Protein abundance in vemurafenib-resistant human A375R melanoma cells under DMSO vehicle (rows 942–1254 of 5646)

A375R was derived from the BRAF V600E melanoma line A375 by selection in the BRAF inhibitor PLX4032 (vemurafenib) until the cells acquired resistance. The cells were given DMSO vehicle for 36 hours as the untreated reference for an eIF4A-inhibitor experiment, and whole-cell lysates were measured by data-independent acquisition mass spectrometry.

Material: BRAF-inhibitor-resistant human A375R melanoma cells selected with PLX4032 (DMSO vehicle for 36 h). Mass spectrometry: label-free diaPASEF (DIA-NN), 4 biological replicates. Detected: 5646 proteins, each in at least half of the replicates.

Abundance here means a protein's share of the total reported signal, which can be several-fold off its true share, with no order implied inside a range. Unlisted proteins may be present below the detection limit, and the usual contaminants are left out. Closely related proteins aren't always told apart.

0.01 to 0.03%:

| gene | protein |
| --- | --- |
| AARS2 | Alanine--tRNA ligase, mitochondrial |
| ABCF2 | ATP-binding cassette sub-family F member 2 |
| ACTR1A | Alpha-centractin |
| ACTR1B | Beta-centractin |
| ACY1 | Aminoacylase-1 |
| ADAR | Double-stranded RNA-specific adenosine deaminase |
| ADH5 | Alcohol dehydrogenase class-3 |
| AGFG1 | Arf-GAP domain and FG repeat-containing protein 1 |
| AIMP1 | Aminoacyl tRNA synthase complex-interacting multifunctional protein 1 |
| AK1 | Adenylate kinase isoenzyme 1 |
| AKAP12 | A-kinase anchor protein 12 |
| AKR1A1 | Aldo-keto reductase family 1 member A1 |
| AKR1C2 | Aldo-keto reductase family 1 member C2 |
| ALDH3A2 | Aldehyde dehydrogenase family 3 member A2 |
| ARHGEF1 | Rho guanine nucleotide exchange factor 1 |
| ARHGEF2 | Rho guanine nucleotide exchange factor 2 |
| ARL1 | ADP-ribosylation factor-like protein 1 |
| ARL6IP5 | PRA1 family protein 3 |
| ARL8B | ADP-ribosylation factor-like protein 8B |
| ARPC5 | Actin-related protein 2/3 complex subunit 5 |
| ATP5PD | ATP synthase peripheral stalk subunit d, mitochondrial |
| ATP5PF | ATP synthase peripheral stalk subunit F6, mitochondrial |
| ATXN2L | Ataxin-2-like protein |
| BCLAF1 | Bcl-2-associated transcription factor 1 |
| BTF3 | Transcription factor BTF3 |
| BTF3L4 | Transcription factor BTF3 homolog 4 |
| BUD31 | Protein BUD31 homolog |
| BZW1 | eIF5-mimic protein 2 |
| C11orf98 | Uncharacterized protein C11orf98 |
| CAPG | Macrophage-capping protein |
| CARS2 | Probable cysteine--tRNA ligase, mitochondrial |
| CBL | E3 ubiquitin-protein ligase CBL |
| CCDC124 | Coiled-coil domain-containing protein 124 |
| CCDC25 | Coiled-coil domain-containing protein 25 |
| CDC5L | Cell division cycle 5-like protein |
| CDK6 | Cyclin-dependent kinase 6 |
| CDV3 | Protein CDV3 homolog |
| CEBPZ | CCAAT/enhancer-binding protein zeta |
| CHCHD2 | Coiled-coil-helix-coiled-coil-helix domain-containing protein 2 |
| CHMP4B | Charged multivesicular body protein 4b |
| CHMP5 | Charged multivesicular body protein 5 |
| CIAPIN1 | Anamorsin |
| CLTB | Clathrin light chain B |
| COASY | Bifunctional coenzyme A synthase |
| COMT | Catechol O-methyltransferase |
| COPZ1 | Coatomer subunit zeta-1 |
| CORO1B | Coronin-1B |
| COX5B | Cytochrome c oxidase subunit 5B, mitochondrial |
| CPSF6 | Cleavage and polyadenylation specificity factor subunit 6 |
| CSDE1 | Cold shock domain-containing protein E1 |
| CSNK2A1 | Casein kinase II subunit alpha |
| CSNK2B | Casein kinase II subunit beta |
| CSTF3 | Cleavage stimulation factor subunit 3 |
| CTNNBL1 | Beta-catenin-like protein 1 |
| CTNND1 | Catenin delta-1 |
| CTPS1 | CTP synthase 1 |
| CUL5 | Cullin-5 |
| CYRIB | CYFIP-related Rac1 interactor B |
| DBN1 | Drebrin |
| DCK | Deoxycytidine kinase |
| DCPS | m7GpppX diphosphatase |
| DDX19A | ATP-dependent RNA helicase DDX19A |
| DDX20 | Probable ATP-dependent RNA helicase DDX20 |
| DENR | Density-regulated protein |
| DFFA | DNA fragmentation factor subunit alpha |
| DHFR | Dihydrofolate reductase |
| DHX36 | ATP-dependent DNA/RNA helicase DHX36 |
| DIABLO | Diablo IAP-binding mitochondrial protein |
| DIS3 | Exosome complex exonuclease RRP44 |
| DKC1 | H/ACA ribonucleoprotein complex subunit DKC1 |
| DLD | Dihydrolipoyl dehydrogenase, mitochondrial |
| DNAJC7 | DnaJ homolog subfamily C member 7 |
| DNM2 | Dynamin-2 |
| DPYSL2 | Dihydropyrimidinase-related protein 2 |
| DRG1 | Developmentally-regulated GTP-binding protein 1 |
| DYNC1H1 | Cytoplasmic dynein 1 heavy chain 1 |
| EBNA1BP2 | Probable rRNA-processing protein EBP2 |
| EEF1E1 | Eukaryotic translation elongation factor 1 epsilon-1 |
| EHD1 | EH domain-containing protein 1 |
| EIF2A | Eukaryotic translation initiation factor 2A |
| EIF2AK2 | Interferon-induced, double-stranded RNA-activated protein kinase |
| EIF2B1 | Translation initiation factor eIF2B subunit alpha |
| EIF3H | Eukaryotic translation initiation factor 3 subunit H |
| EIF4E | Eukaryotic translation initiation factor 4E |
| EIF5 | Eukaryotic translation initiation factor 5 |
| ELOB | Elongin-B |
| EMD | Emerin |
| ENOPH1 | Enolase-phosphatase E1 |
| ENSA | Alpha-endosulfine |
| ENY2 | Transcription and mRNA export factor ENY2 |
| EPB41L2 | Erythrocyte membrane protein band 4.1 like 2 |
| EPS15L1 | Epidermal growth factor receptor substrate 15-like 1 |
| ERP44 | Endoplasmic reticulum resident protein 44 |
| ESYT2 | Extended synaptotagmin-2 |
| ETHE1 | Persulfide dioxygenase ETHE1, mitochondrial |
| EXOSC1 | Exosome complex component CSL4 |
| FAM3C | Protein FAM3C |
| FARSA | Phenylalanine--tRNA ligase alpha subunit |
| FARSB | Phenylalanine--tRNA ligase beta subunit |
| FASTKD2 | FAST kinase domain-containing protein 2, mitochondrial |
| FKBP8 | Peptidyl-prolyl cis-trans isomerase FKBP8 |
| FUBP3 | Far upstream element-binding protein 3 |
| FXR1 | RNA-binding protein FXR1 |
| FXR2 | FMR1 autosomal homolog 2 |
| GABARAPL2 | Gamma-aminobutyric acid receptor-associated protein-like 2 |
| GAR1 | H/ACA ribonucleoprotein complex subunit 1 |
| GFPT1 | Glutamine--fructose-6-phosphate aminotransferase [isomerizing] 1 |
| GLRX | Glutaredoxin-1 |
| GLS | Glutaminase kidney isoform, mitochondrial |
| GOT1 | Aspartate aminotransferase, cytoplasmic |
| GPX1 | Glutathione peroxidase 1 |
| GRWD1 | Glutamate-rich WD repeat-containing protein 1 |
| GSTK1 | Glutathione S-transferase kappa 1 |
| GYG1 | Glycogenin-1 |
| HACD3 | Very-long-chain (3R)-3-hydroxyacyl-CoA dehydratase 3 |
| HDLBP | Vigilin |
| HEATR1 | HEAT repeat-containing protein 1 |
| HEXIM1 | Protein HEXIM1 |
| HK2 | Hexokinase-2 |
| HLA-A | HLA class I histocompatibility antigen, A alpha chain |
| HLTF | Helicase-like transcription factor |
| HMGA2 | High mobility group protein HMGI-C |
| HNRNPH2 | Heterogeneous nuclear ribonucleoprotein H2 |
| HNRNPUL1 | Heterogeneous nuclear ribonucleoprotein U-like protein 1 |
| HSD17B4 | Peroxisomal multifunctional enzyme type 2 |
| IARS2 | Isoleucine--tRNA ligase, mitochondrial |
| IPO9 | Importin-9 |
| IQGAP1 | Ras GTPase-activating-like protein IQGAP1 |
| ITGB1 | Integrin beta-1 |
| ITPA | Inosine triphosphate pyrophosphatase |
| KPNA1 | Importin subunit alpha-5 |
| KPNA3 | Importin subunit alpha-4 |
| KPNA4 | Importin subunit alpha-3 |
| KRT18 | Keratin, type I cytoskeletal 18 |
| KTN1 | Kinectin |
| KYNU | Kynureninase |
| LAMB1 | Laminin subunit beta-1 |
| LAMP1 | Lysosome-associated membrane glycoprotein 1 |
| LARP1 | La-related protein 1 |
| LGALS3BP | Galectin-3-binding protein |
| LIMA1 | LIM domain and actin-binding protein 1 |
| LMAN2 | Vesicular integral-membrane protein VIP36 |
| LRRC47 | Leucine-rich repeat-containing protein 47 |
| LSM12 | Protein LSM12 |
| LUC7L | Putative RNA-binding protein Luc7-like 1 |
| LUC7L2 | Putative RNA-binding protein Luc7-like 2 |
| LUC7L3 | Luc7-like protein 3 |
| LYPLA2 | Acyl-protein thioesterase 2 |
| MACF1 | Microtubule actin crosslinking factor 1 |
| MAGEA10 | Melanoma-associated antigen 10 |
| MARCKSL1 | MARCKS-related protein |
| MCM4 | DNA replication licensing factor MCM4 |
| MCM5 | DNA replication licensing factor MCM5 |
| MCM6 | DNA replication licensing factor MCM6 |
| MCM7 | DNA replication licensing factor MCM7 |
| MED20 | Mediator of RNA polymerase II transcription subunit 20 |
| MLEC | Malectin |
| MLLT11 | Protein AF1q |
| MRPL40 | Large ribosomal subunit protein mL40 |
| MRPL49 | Large ribosomal subunit protein mL49 |
| MRPS34 | Small ribosomal subunit protein mS34 |
| MRPS7 | Small ribosomal subunit protein uS7m |
| MTCH2 | Mitochondrial carrier homolog 2 |
| MTREX | Exosome RNA helicase MTR4 |
| MVP | Major vault protein |
| MYH10 | Myosin-10 |
| MYO1C | Unconventional myosin-Ic |
| NAA15 | N-alpha-acetyltransferase 15, NatA auxiliary subunit |
| NAE1 | NEDD8-activating enzyme E1 regulatory subunit |
| NAPA | Alpha-soluble NSF attachment protein |
| NAT10 | RNA cytidine acetyltransferase |
| NCAPG | Condensin complex subunit 3 |
| NCBP1 | Nuclear cap-binding protein subunit 1 |
| NDUFA2 | NADH dehydrogenase [ubiquinone] 1 alpha subcomplex subunit 2 |
| NDUFS2 | NADH dehydrogenase [ubiquinone] iron-sulfur protein 2, mitochondrial |
| NDUFS8 | NADH dehydrogenase [ubiquinone] iron-sulfur protein 8, mitochondrial |
| NEDD8 | Ubiquitin-like protein NEDD8 |
| NIFK | MKI67 FHA domain-interacting nucleolar phosphoprotein |
| NIT2 | Omega-amidase NIT2 |
| NNMT | Nicotinamide N-methyltransferase |
| NOC2L | Nucleolar complex protein 2 homolog |
| NOC3L | Nucleolar complex protein 3 homolog |
| NOL6 | Nucleolar protein 6 |
| NOLC1 | Nucleolar and coiled-body phosphoprotein 1 |
| NPEPPS | Puromycin-sensitive aminopeptidase |
| NPLOC4 | Nuclear protein localization protein 4 homolog |
| NSDHL | Sterol-4-alpha-carboxylate 3-dehydrogenase, decarboxylating |
| NSF | Vesicle-fusing ATPase |
| NUCKS1 | Nuclear ubiquitous casein and cyclin-dependent kinase substrate 1 |
| NUMA1 | Nuclear mitotic apparatus protein 1 |
| NUP155 | Nuclear pore complex protein Nup155 |
| NUP62 | Nuclear pore glycoprotein p62 |
| NUTF2 | Nuclear transport factor 2 |
| OBSL1 | Obscurin-like protein 1 |
| OCIAD1 | OCIA domain-containing protein 1 |
| OGDH | 2-oxoglutarate dehydrogenase complex component E1 |
| OLA1 | Obg-like ATPase 1 |
| OXSR1 | Serine/threonine-protein kinase OSR1 |
| PAF1 | RNA polymerase II-associated factor 1 homolog |
| PAGE2B/PAGE2 | Putative G antigen family E member 3 |
| PAK1IP1 | p21-activated protein kinase-interacting protein 1 |
| PARN | Poly(A)-specific ribonuclease PARN |
| PDCD5 | Programmed cell death protein 5 |
| PEA15 | Astrocytic phosphoprotein PEA-15 |
| PFAS | Phosphoribosylformylglycinamidine synthase |
| PFKM | ATP-dependent 6-phosphofructokinase, muscle type |
| PGRMC2 | Membrane-associated progesterone receptor component 2 |
| PIN4 | Peptidyl-prolyl cis-trans isomerase NIMA-interacting 4 |
| PITRM1 | Presequence protease, mitochondrial |
| PMM2 | Phosphomannomutase 2 |
| PMPCB | Mitochondrial-processing peptidase subunit beta |
| POFUT1 | GDP-fucose protein O-fucosyltransferase 1 |
| POP1 | Ribonucleases P/MRP protein subunit POP1 |
| PPID | Peptidyl-prolyl cis-trans isomerase D |
| PPIH | Peptidyl-prolyl cis-trans isomerase H |
| PPME1 | Protein phosphatase methylesterase 1 |
| PPP2R2A | Serine/threonine-protein phosphatase 2A 55 kDa regulatory subunit B alpha isoform |
| PPT1 | Palmitoyl-protein thioesterase 1 |
| PRAF2 | PRA1 family protein 2 |
| PRDX4 | Peroxiredoxin-4 |
| PRKAR2A | cAMP-dependent protein kinase type II-alpha regulatory subunit |
| PSMA4 | Proteasome subunit alpha type-4 |
| PSMB7 | Proteasome subunit beta type-7 |
| PSMD8 | 26S proteasome non-ATPase regulatory subunit 8 |
| PTPA | Serine/threonine-protein phosphatase 2A activator |
| PXN | Paxillin |
| RAB5A | Ras-related protein Rab-5A |
| RAD23B | UV excision repair protein RAD23 homolog B |
| RAP1GDS1 | Rap1 GTPase-GDP dissociation stimulator 1 |
| RAVER1 | Ribonucleoprotein PTB-binding 1 |
| RBM12 | RNA-binding protein 12 |
| RBM27 | RNA-binding protein 27 |
| RCN2 | Reticulocalbin-2 |
| RECQL | ATP-dependent DNA helicase Q1 |
| RFC5 | Replication factor C subunit 5 |
| RNPS1 | RNA-binding protein with serine-rich domain 1 |
| RO60 | RNA-binding protein RO60 |
| RPF2 | Ribosome production factor 2 homolog |
| RPL34 | Large ribosomal subunit protein eL34 |
| RPL38 | Large ribosomal subunit protein eL38 |
| RPRD1B | Regulation of nuclear pre-mRNA domain-containing protein 1B |
| RPS6KA1 | Ribosomal protein S6 kinase alpha-1 |
| RRBP1 | Ribosome-binding protein 1 |
| RTCB | RNA-splicing ligase RtcB homolog |
| RTRAF | RNA transcription, translation and transport factor protein |
| SAE1 | SUMO-activating enzyme subunit 1 |
| SAFB | Scaffold attachment factor B1 |
| SAFB2 | Scaffold attachment factor B2 |
| SAMM50 | Sorting and assembly machinery component 50 homolog |
| SARNP | SAP domain-containing ribonucleoprotein |
| SEC61A1 | SEC61 translocon subunit alpha 1 |
| SEPTIN11 | Septin-11 |
| SEPTIN2 | Septin-2 |
| SF3A2 | Splicing factor 3A subunit 2 |
| SF3A3 | Splicing factor 3A subunit 3 |
| SH3GL1 | Endophilin-A2 |
| SLC38A2 | Sodium-coupled neutral amino acid symporter 2 |
| SLIRP | SRA stem-loop-interacting RNA-binding protein, mitochondrial |
| SMARCC1 | SWI/SNF complex subunit SMARCC1 |
| SMC1A | Structural maintenance of chromosomes protein 1A |
| SMC4 | Structural maintenance of chromosomes protein 4 |
| SMU1 | WD40 repeat-containing protein SMU1 |
| SNRPA | U1 small nuclear ribonucleoprotein A |
| SPCS1 | Signal peptidase complex subunit 1 |
| SPCS2 | Signal peptidase complex subunit 2 |
| SRP54 | Signal recognition particle subunit SRP54 |
| SRRT | Serrate RNA effector molecule homolog |
| SRSF4 | Serine/arginine-rich splicing factor 4 |
| SSR1 | Translocon-associated protein subunit alpha |
| STAU1 | Double-stranded RNA-binding protein Staufen homolog 1 |
| STK24 | Serine/threonine-protein kinase 24 |
| SUMF2 | Inactive C-alpha-formylglycine-generating enzyme 2 |
| TAF15 | TATA-binding protein-associated factor 2N |
| TAGLN3 | Transgelin-3 |
| TARBP1 | tRNA (guanosine(18)-2'-O)-methyltransferase TARBP1 |
| TBL3 | Transducin beta-like protein 3 |
| TCEA1 | Transcription elongation factor A protein 1 |
| TIMM44 | Mitochondrial import inner membrane translocase subunit TIM44 |
| TIMM50 | Mitochondrial import inner membrane translocase subunit TIM50 |
| TMEM33 | Transmembrane protein 33 |
| TMEM70 | Transmembrane protein 70, mitochondrial |
| TNS3 | Tensin-3 |
| TOMM22 | Mitochondrial import receptor subunit TOM22 homolog |
| TOMM70 | Mitochondrial import receptor subunit TOM70 |
| TOP2A | DNA topoisomerase 2-alpha |
| TOR1AIP1 | Torsin-1A-interacting protein 1 |
| TPD52 | Tumor protein D52 |
| TPM1 | Tropomyosin alpha-1 chain |
| TPR | Nucleoprotein TPR |
| TRMT10C | tRNA methyltransferase 10 homolog C |
| TRMT112 | Multifunctional methyltransferase subunit TRM112-like protein |
| TSN | Translin |
| TSR1 | Pre-rRNA-processing protein TSR1 homolog |
| UBQLN4 | Ubiquilin-4 |
| UCHL3 | Ubiquitin carboxyl-terminal hydrolase isozyme L3 |
| UCK2 | Uridine-cytidine kinase 2 |
| UFM1 | Ubiquitin-fold modifier 1 |
| UMPS | Uridine 5'-monophosphate synthase |
| UPF1 | Regulator of nonsense transcripts 1 |
| USP5 | Ubiquitin carboxyl-terminal hydrolase 5 |
| USP7 | Ubiquitin carboxyl-terminal hydrolase 7 |
| USP9X | Ubiquitin carboxyl-terminal hydrolase 9X |
| UTP14A | U3 small nucleolar RNA-associated protein 14 homolog A |
| VAPA | Vesicle-associated membrane protein-associated protein A |
| VARS1 | Valine--tRNA ligase |
| VBP1 | Prefoldin subunit 3 |
| VPS26A | Vacuolar protein sorting-associated protein 26A |
| VPS4A | Vacuolar protein sorting-associated protein 4A |
| WDR3 | WD repeat-containing protein 3 |
| WDR43 | WD repeat-containing protein 43 |
| XPNPEP3 | Xaa-Pro aminopeptidase 3 |
| XPO5 | Exportin-5 |
| ZNRD2 | Protein ZNRD2 |